**Mus musculus Srr – Serine racemase [Q9QZX7]**

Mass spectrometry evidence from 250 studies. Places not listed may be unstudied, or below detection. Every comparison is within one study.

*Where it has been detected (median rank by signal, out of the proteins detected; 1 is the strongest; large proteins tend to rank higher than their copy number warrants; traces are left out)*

- frontal cortex: no. 330 of 4200 (3 studies, 82 to 970)
- striatum: no. 580 of 4700 (11 studies, middle half 440 to 940)
- corpus callosum: no. 610 of 5100 (2 studies, 480 to 740)
- cortex: no. 570 of 3400 (4 studies, 430 to 1100)
- dentate gyrus: no. 780 of 4700 (1 study)
- cultured hippocampal neurons: no. 780 of 4400 (1 study)
- hippocampus: no. 780 of 4100 (46 studies, middle half 580 to 1100)
- nucleus accumbens: no. 500 of 1700 (4 studies, 310 to 690)
- cerebral cortex: no. 920 of 4500 (15 studies, middle half 760 to 1300)
- medial prefrontal cortex: no. 710 of 2400 (1 study)
- hippocampal neurons: no. 1300 of 7300 (2 studies, 880 to 1600)
- primary neurons: no. 1100 of 5000 (2 studies, 520 to 1600)
- brain: no. 1000 of 4700 (44 studies, middle half 740 to 1700)
- prefrontal cortex: no. 1100 of 5600 (4 studies, 670 to 1600)
- dentate gyrus granule cell layer: no. 940 of 3700 (1 study)
- olfactory bulb: no. 940 of 3600 (3 studies, 95 to 1700)
- caudate putamen: no. 600 of 1500 (1 study)
- motor cortex: no. 750 of 2100 (1 study)
- midbrain: no. 1400 of 5100 (1 study)
- hypothalamus: no. 1600 of 6000 (7 studies, 1000 to 2200)
- hippocampal CA pyramidal cell layer: no. 1300 of 3800 (1 study)
- hippocampal graft (Homo sapiens with Mus musculus): no. 1900 of 7600 (1 study)
- cortico-hippocampal neurons: no. 1400 of 3800 (1 study)
- hippocampal slice culture: no. 1100 of 1800 (1 study)
- medial forebrain bundle: no. 1000 of 1500 (1 study)
- mixed forebrain culture: no. 1600 of 3300 (1 study)
- forebrain excitatory neurons: no. 1900 of 4700 (1 study)
- thalamus: no. 2000 of 5200 (2 studies, 990 to 3000)
- liver: no. 2100 of 5200 (64 studies, middle half 1700 to 2300)
- forebrain: no. 2100 of 4700 (2 studies, 520 to 3700)
- ventral tegmental area: no. 1900 of 3200 (1 study)
- intestine: no. 2200 of 4500 (1 study)
- circle of Willis: no. 2100 of 4000 (1 study)
- cortical neurons: no. 2500 of 4900 (7 studies, 710 to 3200)
- cerebellum: no. 2900 of 6700 (4 studies, 1300 to 3900)
- muscle: no. 2200 of 3500 (1 study)
- cortical neurons (Mus musculus with West Nile virus): no. 2700 of 4800 (1 study)
- sciatic nerve: no. 3200 of 6700 (4 studies, 3000 to 4900)
- kidney: no. 3000 of 5900 (14 studies, middle half 2400 to 3400)
- hepatocytes: no. 3900 of 7600 (3 studies, 2100 to 4300)
- kidney tubules: no. 3600 of 6100 (2 studies, 3500 to 3600)
- spleen: no. 3600 of 6000 (2 studies, 2200 to 4900)
- liver sinusoidal endothelial cells: no. 4000 of 6500 (1 study)
- pancreatic islets: no. 4800 of 8500 (2 studies, 4700 to 4900)
- fibroblasts: no. 4800 of 7900 (1 study)
- lung: no. 4400 of 6300 (7 studies, 2300 to 5400)
- retina: no. 4900 of 7700 (1 study)
- adipose tissue: no. 4500 of 6500 (1 study)
- dorsal root ganglion: no. 5300 of 8800 (2 studies, 4100 to 6600)
- glomeruli: no. 6500 of 9700 (1 study)

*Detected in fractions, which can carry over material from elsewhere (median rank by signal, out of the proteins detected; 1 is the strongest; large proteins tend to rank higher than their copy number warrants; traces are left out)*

- cortical neuron neurites, neurites: no. 280 of 4500 (1 study)
- hippocampus, cytosol: no. 390 of 7800 (1 study)
- cerebral cortex, cytosol: no. 480 of 8200 (1 study)
- cortical neuron soma, soma: no. 600 of 5800 (1 study)
- brain, extracellular vesicles: no. 260 of 870 (1 study)
- hippocampus, FACS-sorted mossy fiber synaptosomes: no. 600 of 2400 (1 study)
- cerebral cortex, synaptosomes: no. 1100 of 6400 (2 studies, 960 to 1300)
- striatum, synaptosomes: no. 1300 of 7800 (1 study)
- striatum synaptosomes, synaptosomes: no. 760 of 2500 (1 study)
- brain, synaptoneurosomes: no. 990 of 4300 (1 study)
- frontal cortex, synaptosomes: no. 800 of 2800 (1 study)
- brain, synaptic vesicles: no. 900 of 3100 (1 study)
- hippocampus, synaptosomes: no. 1100 of 5000 (3 studies, 970 to 1300)
- cerebral cortex, synaptoneurosomes: no. 1500 of 8600 (1 study)

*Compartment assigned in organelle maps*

- cytoplasm: liver

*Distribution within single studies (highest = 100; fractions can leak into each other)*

- cerebral cortex 100, hippocampus 94, cerebellum 27
- brain 100, liver 49, kidney 37
- brain 100, liver 18, kidney 16, lung 10, down to bone marrow 3
- hippocampus 100, frontal cortex 99, olfactory bulb 80, septum 75, down to cerebellum 6

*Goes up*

- TLR9 ligand added vs none, in wild-type B cells stimulated with anti-IgM and anti-CD40, in splenic CD23+ B cells from mice, purified and stimulated in vitro: 1.3-fold (n=4)
- TLR9 ligand added vs none, in Rock1 knockout B cells stimulated with anti-IgM and anti-CD40, in splenic CD23+ B cells from mice, purified and stimulated in vitro: 1.3-fold (n=4)
- 4 weeks vs 1 week of age, in brain of C57BL/6J mice: 2.8-fold (n=9)
- 4 weeks vs 1 week of age, in kidney of C57BL/6J mice: 3.3-fold (n=10)
- 4 weeks vs 1 week of age, in liver of C57BL/6J mice: 6.5-fold (n=10)
- 4 weeks vs 1 week of age, in spleen of C57BL/6J mice: 1.8-fold (n=10)

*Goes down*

- activated vs naive, in primary B cells from mouse lymph nodes: 6-fold (n=3)
- LPS and IL-4 (24 h) vs naive, in CD19+ B cells sorted from lymph nodes of adult C57BL/6 mice: 3.2-fold (n=3)
- anti-CD40 + IL-4 (40 h) vs naive, in B cells purified from lymph nodes of adult C57BL/6 mice: quantified only in naive (n=3)
- anti-IgM (40 h) vs naive, in B cells purified from lymph nodes of adult C57BL/6 mice: quantified only in naive (n=3)
- anti-IgM + anti-CD40 (40 h) vs naive, in B cells purified from lymph nodes of adult C57BL/6 mice: quantified only in naive (n=3)
- anti-IgM + IL-4 (40 h) vs naive, in B cells purified from lymph nodes of adult C57BL/6 mice: quantified only in naive (n=3)
- CD3/CD28 stimulation for 48 h vs not stimulated, Foxk1 knockout, in CD8+ T cells from wild-type mice: 4.4-fold (n=4)
- SEKI melanoma xenograft cachexia vs tumour-free controls, females, in liver of BALB/c nude mice: 1.3-fold (n=2)
- CCl4 vs olive oil control, in liver of male C57BL/6 mice: 1.4-fold (n=3)
- IgE and IL-4 vs untreated, in cultured primary mouse mast cells: 1.5-fold (n=4)
- IL-4 and IL-33 vs untreated, in cultured primary mouse mast cells: 1.7-fold (n=4)
- spared nerve injury vs sham surgery, 14 days after, in sciatic nerve of 4-week-old male mice: 1.6-fold (n=6)

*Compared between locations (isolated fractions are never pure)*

- brain capillary fraction vs whole brain lysate, in Mus musculus: 5.6-fold lower (n=4)
- isolated brain endothelial cells vs full brain tissue, in Mus musculus: 19-fold lower (n=4)
- cerebellum vs hippocampus, males, in Mus musculus synaptic membranes: 6.1-fold lower (n=4)
- cerebellum vs frontal cortex, in Mus musculus: 14-fold lower (n=8)
- dentate gyrus granule cells vs CA pyramidal cells, in Mus musculus: 1.7-fold higher (n=2)
- kidney vs brain, in Mus musculus: 2.6-fold lower (n=2)
- kidney vs brain, in Mus musculus: 2.7-fold lower (n=2)
- liver vs brain, in Mus musculus: 2.1-fold lower (n=2)
- lung vs liver, ZT7, in Mus musculus nuclear extract: 3.1-fold lower (n=3)
- lung vs liver, ZT10, in Mus musculus nuclear extract: 5.8-fold lower (n=3)
- TIS vs parental cell lysate, in Mus musculus T-cell blasts: quantified only in CD8 TIS (n=3)

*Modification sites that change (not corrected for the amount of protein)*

- T71 phosphorylation (Q9QZX7): pilocarpine-induced status epilepticus vs mock treatment, 4 h, both given diazepam, in hippocampus of adult male C57BL/6N mice: 2.4-fold higher (n=4)